# Smap Small acidic protein in Mus musculus

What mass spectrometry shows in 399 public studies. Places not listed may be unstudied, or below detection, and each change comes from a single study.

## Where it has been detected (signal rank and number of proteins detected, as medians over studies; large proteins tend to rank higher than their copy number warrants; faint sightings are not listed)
lung tumor-derived cells | #200 of 1800 (1 study)
hematopoietic progenitor cells | #640 of 6600 (1 study)
pancreatic cancer cells | #680 of 7100 (1 study)
cortical cultures | #320 of 1100 (1 study)
round spermatids | #790 of 6100 (2 studies, 450 to 1100)
small cell lung cancer cells | #850 of 5700 (1 study)
renal proximal tubule cells | #530 of 2000 (1 study)
neural stem cells | #770 of 4000 (3 studies, 750 to 1800)
ovary | #1100 of 7900 (1 study)
marginal zone B cells | #930 of 4900 (1 study)
splenic marginal zone B cells | #930 of 4900 (1 study)
CD4+ T cells | #1000 of 5600 (7 studies, 740 to 3900)
dentate gyrus granule cell layer | #820 of 3700 (1 study)
cortical GFP-negative cells | #880 of 3900 (2 studies, 830 to 940)
T cells | #1100 of 6100 (3 studies, 150 to 1700)
neural retina | #1200 of 6200 (2 studies, 760 to 1500)
BV-2 cells | #1200 of 6200 (3 studies, 1000 to 1300)
cultured microglia | #1300 of 7000 (1 study)
retina | #1100 of 4500 (9 studies, middle half 890 to 1800)
skin fibroblasts | #1200 of 5400 (1 study)
activated splenocytes | #1100 of 5000 (1 study)
B cells | #1300 of 6000 (3 studies, 790 to 4900)
Hoxb8 progenitor cells | #1100 of 4800 (1 study)
IMG microglial cells | #1500 of 7700 (2 studies, 1300 to 1600)
Renca cells | #510 of 920 (1 study)
GT1-7 cells | #1000 of 3700 (1 study)
Pfa1 cells | #1100 of 4100 (1 study)
embryonic cerebral cortex | #1400 of 6200 (2 studies, 780 to 2000)
Hoxb8-FL cells | #920 of 2600 (1 study)
natural killer cells | #1300 of 4600 (2 studies, 1000 to 1500)
spermatocytes | #1600 of 7000 (1 study)
spinal cord stem cell cultures | #1300 of 4900 (1 study)
Paneth cells (Mus musculus with Salmonella enterica) | #1300 of 4600 (1 study)
kidney medullary cells | #1200 of 4200 (1 study)
peritoneal macrophages | #1600 of 6800 (1 study)
blood progenitor cells | #1800 of 8300 (1 study)
cortical projection neurons | #740 of 1400 (1 study)
C2C12 myoblasts | #820 of 1700 (1 study)
spleen T cells | #1200 of 3300 (1 study)
Paneth cells | #1400 of 4600 (1 study)
sublingual gland | #1300 of 3900 (1 study)
hippocampal CA pyramidal cell layer | #1200 of 3800 (1 study)
naive CD8+ T cells | #1400 of 4700 (2 studies, 1100 to 1700)
bone marrow-derived dendritic cells | #1200 of 3200 (1 study)
immortalized macrophages | #900 of 1900 (1 study)
Hoxb8-derived macrophages | #1500 of 5100 (2 studies, 1100 to 1900)
Th2 cells | #1800 of 7200 (1 study)
RAW264.7 cells (Mus musculus with Streptococcus suis) | #1100 of 2800 (1 study)
kidney abscess (Mus musculus with Staphylococcus aureus) | #960 of 2100 (1 study)
CGR8 cells | #1600 of 6000 (1 study)
calvarial osteoblasts | #1500 of 4800 (1 study)
pre-B cells | #1200 of 3000 (2 studies, 800 to 1500)
B16-F10 cells | #1800 of 7400 (1 study)
γδT17 cells | #1700 of 6100 (1 study)
hepatoma cells | #2100 of 8600 (1 study)
abscess interface (Mus musculus with Staphylococcus aureus) | #1000 of 2200 (1 study)
mammary tumor cells | #1200 of 2700 (1 study)
pluripotent stem cells | #1900 of 7000 (1 study)
hypothalamus | #1900 of 7100 (3 studies, 1500 to 2200)
microglia | #1900 of 6700 (6 studies, 560 to 3700)
cardiac outflow tract | #1800 of 6200 (1 study)
cancer-associated fibroblasts | #1700 of 5500 (1 study)
NCU10K cells | #1400 of 3600 (1 study)
spermatogonia | #1800 of 5900 (2 studies, 1600 to 2000)
preMegE bone marrow progenitors | #1600 of 4200 (1 study)
cortical neurons | #1800 of 5800 (4 studies, 1100 to 2300)
KPK cells | #1500 of 3700 (1 study)
epididymal white adipose tissue | #1900 of 6100 (2 studies, 1400 to 2400)
CD8+ T cells | #2000 of 6500 (13 studies, middle half 1100 to 2300)
naive CD4+ T cells | #1400 of 3100 (1 study)
NIH-3T3 cells | #1900 of 5300 (6 studies, 1100 to 2200)
cerebellum | #1500 of 3500 (4 studies, 870 to 2600)
lymph node T cells | #2200 of 7000 (1 study)
LM3 cells | #2000 of 5800 (1 study)
AML12 cells | #1600 of 3900 (2 studies, 1100 to 2200)
lung tumor | #1800 of 4400 (1 study)
astrocytes | #2100 of 6200 (1 study)
ML-1 cells | #2300 of 7000 (1 study)
bone marrow-derived macrophages | #2200 of 6300 (6 studies, 1400 to 4200)
preCFU-E bone marrow progenitors | #1800 of 4400 (1 study)
lineage-negative bone marrow cells | #1700 of 4000 (1 study)
blood basophils | #1700 of 3700 (1 study)
mIMCD-3 cells | #1900 of 4700 (1 study)
lens | #1500 of 3100 (2 studies, 1400 to 1700)
testis | #2100 of 5900 (7 studies, 830 to 3900)
cortical neurons (Mus musculus with West Nile virus) | #1900 of 4800 (1 study)
muscle stem cells | #2100 of 5900 (2 studies, 1200 to 3100)
cardiac endothelial cells | #1300 of 2100 (1 study)
kidney cortex | #1200 of 1800 (1 study)
peritoneal exudate cells | #1900 of 4700 (1 study)
spleen | #2400 of 7500 (9 studies, middle half 2000 to 3100)
forebrain | #2500 of 7600 (1 study)
olfactory bulb | #1800 of 3600 (1 study)
Hepa 1-6 cells | #2600 of 7800 (1 study)
osteoclasts | #1700 of 3400 (1 study)
embryo head | #2500 of 7400 (1 study)
AML cells | #2200 of 5600 (1 study)
brain endothelial cells | #2100 of 4900 (4 studies, 1800 to 2400)
glomerulus | #2200 of 5300 (2 studies, 1700 to 2700)
quadriceps muscle | #2100 of 4700 (2 studies, 1900 to 2300)
pancreas | #2600 of 7400 (2 studies, 2200 to 3100)
Th17 cells | #2100 of 4600 (2 studies, 1900 to 2300)
intestinal organoids | #1600 of 2700 (1 study)
embryonic stem cells | #2200 of 5100 (22 studies, middle half 1600 to 2600)
kidney | #2600 of 6800 (9 studies, middle half 2000 to 4000)
posterior presomitic mesoderm | #2700 of 7400 (1 study)
immortalized bone marrow-derived macrophages | #2100 of 4400 (5 studies, 480 to 3900)
MEF cells | #2300 of 5100 (1 study)
granulosa cells | #1800 of 3200 (1 study)
MutuDC cells | #2600 of 6400 (1 study)
reprogrammed hepatocytes | #2000 of 3800 (1 study)
Pfa1 embryonic fibroblasts | #1700 of 2800 (1 study)
embryonic fibroblasts | #2500 of 6000 (20 studies, middle half 1600 to 2800)
neural progenitor cells | #2200 of 4600 (2 studies, 730 to 3700)
submandibular gland | #2000 of 3900 (1 study)
bEnd.3 cells | #2500 of 5600 (1 study)
heart | #2300 of 4800 (8 studies, middle half 2200 to 2800)
muscle | #2000 of 3500 (2 studies, 1600 to 2300)
lung | #2500 of 5700 (12 studies, middle half 1700 to 3000)
BMA3.1A7 cells | #2500 of 5500 (1 study)
brain | #2600 of 5800 (25 studies, middle half 2200 to 3500)
MPC3 cells | #1700 of 2500 (1 study)
spinal cord neural stem cells | #2500 of 5400 (1 study)
spleen B cells | #2600 of 5900 (2 studies, 2200 to 3000)
mast cells | #2800 of 6600 (1 study)
spinal cord macrophages | #3100 of 8400 (1 study)
thymus | #3000 of 7800 (3 studies, 1100 to 3900)
pancreatic islets | #2700 of 5900 (3 studies, 1500 to 3300)
KP-1 cells | #2100 of 3600 (1 study)
fibroblasts | #2800 of 6400 (2 studies, 2600 to 3000)
cerebral cortex | #2900 of 6600 (5 studies, 2500 to 3600)
gastruloids | #2500 of 5000 (1 study)
liver-recruited macrophages | #2400 of 4600 (1 study)
Ba/F3 cells | #2700 of 5700 (1 study)
head | #2700 of 5800 (1 study)
liver | #2600 of 5200 (31 studies, middle half 2200 to 3400)
3T3-L1 adipocytes | #2000 of 3000 (1 study)
hippocampal graft (Homo sapiens with Mus musculus) | #3200 of 7600 (1 study)
cytotoxic T cells | #2900 of 6600 (5 studies, 2300 to 3400)
skeletal muscle | #2800 of 6100 (2 studies, 2400 to 3300)
anterior presomitic mesoderm | #3200 of 7500 (1 study)
dorsal root ganglion | #3500 of 8800 (2 studies, 2300 to 4700)
soleus muscle | #2100 of 3300 (2 studies, 1600 to 2700)
Neuro-2a cells | #3100 of 6900 (3 studies, 2200 to 3200)
iKras PDAC cells | #2700 of 5100 (1 study)
bone marrow pro/pre-B cells | #2500 of 4200 (1 study)
corpus callosum | #2600 of 4500 (1 study)
LLC cells | #2900 of 5500 (1 study)
thalamus | #3700 of 8800 (1 study)
B16 cells | #2900 of 5600 (1 study)
lung fibroblasts | #3300 of 7100 (1 study)
embryo | #3000 of 5700 (1 study)
induced regulatory T cells | #2500 of 3800 (1 study)
neocortex | #2900 of 5100 (1 study)
alveolar type 2 cells | #2500 of 3700 (1 study)
Hoxb8-derived neutrophils | #2500 of 3900 (1 study)
pericytes | #2900 of 5000 (1 study)
brown adipose tissue | #3100 of 6000 (4 studies, 2600 to 5500)
bone marrow neutrophils | #2600 of 3800 (2 studies, 2200 to 2900)
gonadal white adipocytes | #3600 of 7600 (1 study)
blastocyst | #3000 of 5100 (2 studies, 2400 to 3500)
cecum | #2700 of 4200 (1 study)
hippocampus | #2800 of 4400 (9 studies, middle half 2000 to 3100)
pancreatic cancer organoids | #3000 of 5100 (1 study)
RAW264.7 cells | #3000 of 5100 (4 studies, 1700 to 3400)
aorta | #3000 of 4800 (1 study)
cortico-hippocampal neurons | #2600 of 3800 (1 study)
somites | #3700 of 7500 (1 study)
cultured hippocampal neurons | #2900 of 4400 (1 study)
bone marrow monocytes | #2800 of 4100 (1 study)
splenic red pulp macrophages | #3500 of 6400 (1 study)
prefrontal cortex | #3100 of 5100 (3 studies, 2600 to 3400)
CLU177 cells | #2900 of 4100 (1 study)
colon | #4000 of 8200 (4 studies, 790 to 5400)
activated B cells | #3900 of 7800 (2 studies, 2200 to 5600)
colon epithelial cells | #3400 of 5800 (4 studies, 2500 to 3800)
striatum | #3400 of 5700 (5 studies, 2000 to 4800)
retinal progenitor cells | #3200 of 4700 (1 study)
diaphragm | #3600 of 6100 (1 study)
thoracic aorta | #4100 of 7900 (1 study)
left ventricle | #3300 of 4900 (1 study)
kidney glomerulus | #4400 of 8800 (1 study)
sciatic nerve | #3800 of 5900 (2 studies, 3100 to 4600)
NSC-34 cells | #4000 of 6300 (1 study)
E0771 cells | #4100 of 6000 (1 study)
liver sinusoidal endothelial cells | #4300 of 6500 (1 study)
ileum | #4200 of 6100 (1 study)
proximal colon | #4200 of 5900 (1 study)
N9 microglia | #4400 of 6300 (1 study)
primary neurons | #5500 of 9200 (1 study)
visceral adipose tissue | #5400 of 8700 (1 study)
hippocampal neurons | #5300 of 8000 (1 study)
subcutaneous adipose tissue | #6100 of 8700 (1 study)

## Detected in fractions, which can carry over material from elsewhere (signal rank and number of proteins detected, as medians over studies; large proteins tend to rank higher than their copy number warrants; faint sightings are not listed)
dental epithelium, cytoplasm | #35 of 790 (1 study)
brain, RNA-bound proteins (XRNAX) | #94 of 670 (1 study)
dental epithelium, nucleus | #290 of 2000 (1 study)
brain microvessels, microvascular fragments | #830 of 9100 (1 study)
MH-S cells, extracellular vesicles | #1000 of 4300 (1 study)
kidney, nuclear extract | #1800 of 7200 (1 study)
cortical neuron soma, soma | #1700 of 5800 (1 study)
bone marrow, cytoplasm | #2000 of 8000 (1 study)
cerebral cortex, cytosol | #2400 of 8200 (1 study)

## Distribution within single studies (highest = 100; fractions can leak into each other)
thymus 100, spleen 78
microglia 100, BV-2 cells 35, cultured microglia 23
brain 100, kidney 63, liver 56
fractions of neural stem cells: cytosol 100, whole 48, nucleus 5
posterior presomitic mesoderm 100, anterior presomitic mesoderm 59, somites 44

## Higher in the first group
trametinib plus nintedanib (3 days) vs untreated — secreted proteins in concentrated culture supernatant of mouse 9091 pancreatic cancer cells — 2.2-fold (n=3)
trametinib plus nintedanib (7 days) vs untreated — secreted proteins in concentrated culture supernatant of mouse 9091 pancreatic cancer cells — 2.7-fold (n=3)
Myc knockout vs control — splenic follicular B cells from mice, sorted and activated in culture with anti-IgM and IL-4 for 24 h — 1.8-fold (n=3)
rapamycin vs no rapamycin, both with anti-IgM + anti-CD40 + IL-4 — primary B cells from mouse lymph nodes, activated in culture — 1.8-fold (n=3)
anti-CD40 (40 h) vs naive — B cells purified from lymph nodes of adult C57BL/6 mice — 1.7-fold (n=3)
blastocyst vs full-grown oocyte — blastocysts from C57BL/6J female x PWK/PhJ male mice, cultured in vitro from 8-cell embryos vs full-grown oocytes of C57BL/6J female mice — quantified only in Blastocyst (n=2)
Emc3 knockout vs floxed control — brown adipose tissue of mice — 3.5-fold (n=3)
heterozygous Chchd10 mutant knock-in vs wild type — heart tissue of mice — 1.4-fold (n=4)
hepatocyte-specific Atg7 knockout vs control — cytoplasmic fraction of livers from 3-month-old C57BL/6 mice — 10-fold
hepatocyte Atg7 knockout with p62 S351A vs control — cytoplasmic fraction of livers from 3-month-old C57BL/6 mice — 10-fold
IgE and IL-4 vs untreated — cultured primary mouse mast cells — 1.6-fold (n=4)
IgE and IL-33 vs untreated — cultured primary mouse mast cells — 2-fold (n=4)
IL-4 and IL-33 vs untreated — cultured primary mouse mast cells — 1.8-fold (n=4)
IgE, IL-4 and IL-33 vs untreated — cultured primary mouse mast cells — 1.6-fold (n=4)
Pkp2 conditional knockout vs control — right ventricle of mice — 1.6-fold (n=5)
chronic hypoxia vs standard chow diet (normoxia) — right ventricle of adult mice — 2.7-fold (n=4)

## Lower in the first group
LPS + IL-4 stimulation vs naive — primary B cells from mouse lymph nodes, activated in culture — 1.9-fold (n=3)
wild-type C. rodentium-attached cells (6 dpi) vs uninfected — EpCAM+ colonic epithelial cells sorted from distal colon of C57BL/6 mice — 1.4-fold (n=3)
CRM12 C. rodentium-attached cells (6 dpi) vs uninfected — EpCAM+ colonic epithelial cells sorted from distal colon of C57BL/6 mice — 2-fold (n=3)
C. rodentium-attached vs non-attached cells, CRM12 infection at 6 dpi — EpCAM+ colonic epithelial cells sorted from distal colon of C57BL/6 mice — 1.6-fold (n=3)
NMDA-induced chemical LTD vs untreated — primary cortical neurons cultured from E16.5 C57BL/6 mouse embryos — 2-fold (n=4)
CYLD-deficient vs wild-type, day 3 of reprogramming — mouse embryonic fibroblasts and early iPSC colonies during reprogramming with Yamanaka factors — 2.1-fold (n=3)
CYLD-deficient vs wild-type, day 4 of reprogramming — mouse embryonic fibroblasts and early iPSC colonies during reprogramming with Yamanaka factors — 3.1-fold (n=3)
dTAG-V1 (24 h) vs DMSO — ZFP143-FKBP knock-in E14 mouse embryonic stem cells — 1.9-fold (n=4)
cyclopiazonic acid (36 h) vs untreated — cranial motor neurons induced from mouse embryonic stem cells — 1.9-fold (n=2)
day 4 neutrophils vs day 0 progenitors, control cells — neutrophils differentiated from mouse Hoxb8 cells for 4 days vs mouse Hoxb8 cell-derived progenitors, before differentiation — 2.4-fold (n=3)
4 weeks vs 1 week of age — kidney of C57BL/6J mice — 4.6-fold (n=10)
postnatal day 1 vs embryonic day 15.5, wild type — whole lenses of postnatal day 1 C57BL/6J mice vs whole lenses of embryonic day 15.5 C57BL/6J mice — 1.3-fold (n=3)
postnatal day 30 vs postnatal day 1, wild type — whole lenses of postnatal day 30 C57BL/6J mice vs whole lenses of postnatal day 1 C57BL/6J mice — 1.3-fold (n=3)
osmotic stress (sucrose 450 mosm/L, 24 h) vs control medium, both mock transfected — mouse embryonic fibroblast (MEF) cells — 2.1-fold (n=5)
osmotic stress (sucrose 450 mosm/L, 24 h) vs control medium, both Bpgm knockdown — mouse embryonic fibroblast (MEF) cells — 1.7-fold (n=5)
postnatal day 15 vs day 10 — oocytes isolated from mouse ovaries — 7.4-fold (n=6)
beta-cell Vps41 knockout vs floxed control — pancreatic islets of female mice — 1.7-fold (n=3)
24 h 2D culture of primary hepatocytes vs whole liver — primary hepatocytes isolated from liver of adult male C57BL/6NTac mice and 2D-cultured vs liver of adult male C57BL/6NTac mice — 2-fold (n=8)
activated (CD11a-positive) vs control (CD11a-negative) CD4+ T cells, in P2rx7 knockout mice — flow-sorted splenic CD4+ T cells from Plasmodium chabaudi-infected mice at day 6 of infection — 1.7-fold (n=3)

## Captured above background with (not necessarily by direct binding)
MECP2 BioID pull-down vs luciferase BioID control — BioID streptavidin pull-downs from cultured mouse cortical neurons — 3.5-fold (n=3)
MCM2-TurboID pull-down vs control — streptavidin pull-downs of biotinylated proteins from S-phase synchronized mouse NIH3T3 cells — quantified only in MCM2 (n=2)
POLE3-TurboID pull-down vs control — streptavidin pull-downs of biotinylated proteins from S-phase synchronized mouse NIH3T3 cells — quantified only in POLE3 (n=2)
POLE4-TurboID pull-down vs control — streptavidin pull-downs of biotinylated proteins from S-phase synchronized mouse NIH3T3 cells — quantified only in POLE4 (n=2)

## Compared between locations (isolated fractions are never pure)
dentate gyrus granule cells vs CA pyramidal cells — Mus musculus — 1.9-fold higher (n=2)
kidney vs brain — Mus musculus — 1.6-fold lower (n=2)
kidney vs liver, ZT4 — Mus musculus nuclear extract — 2.1-fold higher (n=3)
liver vs brain — Mus musculus — 1.8-fold lower (n=2)
nucleus vs whole cell input — mouse neural stem cells — 10-fold lower (n=4)
nucleus vs cytosol — mouse neural stem cells — 21-fold lower (n=4)

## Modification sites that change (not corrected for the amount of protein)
K62 lactylation (Q9R0P4): controlled cortical impact vs sham — cortex of mice — 1.8-fold higher (n=5)
S145 phosphorylation (Q9R0P4): EPO vs untreated, wild-type JAK2 — mouse Ba/F3 pro-B cells expressing JAK2 — quantified only in WT untreated (n=4)
S15 phosphorylation (Q9R0P4): day 3 vs day 1 after plating, Erk1 R84H — mouse NIH3T3 cell clones stably expressing human Erk1 — 14-fold lower (n=3)
S17 phosphorylation (Q9R0P4): ErbB2 knock-in with ERRα knockout vs wild type — hearts of 15-week-old male FVB mice — 4.2-fold higher (n=5)